# rplE (Large ribosomal subunit protein uL5), Pseudomonas aeruginosa

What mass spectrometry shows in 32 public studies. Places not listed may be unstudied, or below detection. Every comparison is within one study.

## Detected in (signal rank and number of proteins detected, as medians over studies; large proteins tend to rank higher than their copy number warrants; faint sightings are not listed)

cultured cells (Pseudomonas aeruginosa with Pseudomonas phage WCHPA-P1) | rank 3 of 3400 (1 study)
cultured cells (Pseudomonas aeruginosa with Pseudomonas phage phiKZ) | rank 24 of 3000 (2 studies, 19 to 29)
intracellular in epithelial cells (Pseudomonas aeruginosa with Homo sapiens) | rank 29 of 4200 (1 study)
cultured cells | rank 50 of 2500 (22 studies, middle half 31 to 82)

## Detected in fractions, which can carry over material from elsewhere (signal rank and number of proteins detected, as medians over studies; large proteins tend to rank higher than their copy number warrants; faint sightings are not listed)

cultured cells, extracellular vesicles | rank 23 of 1500 (2 studies, 10 to 36)
cultured cells, polyphosphate granule-enriched pellet | rank 20 of 720 (1 study)
cultured cells, membranes | rank 36 of 2000 (2 studies, 17 to 54)
cultured cells, soluble fraction | rank 47 of 2200 (1 study)
cultured cells, cell surface | rank 62 of 930 (1 study)
cultured cells, outer membrane | rank 110 of 490 (1 study)
cultured cells, culture medium | rank 130 of 520 (2 studies, 81 to 170)

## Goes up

nutrient-replete growth vs 48 h nitrogen starvation [Pseudomonas aeruginosa UCBPP-PA14 cells in MOPS minimal medium]: 3.5× (n=4)

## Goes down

6 h vs 1 h of growth [Pseudomonas aeruginosa PA14 liquid cultures]: 2.8× (n=4)
10 h vs 1 h of growth [Pseudomonas aeruginosa PA14 liquid cultures]: 3.6× (n=4)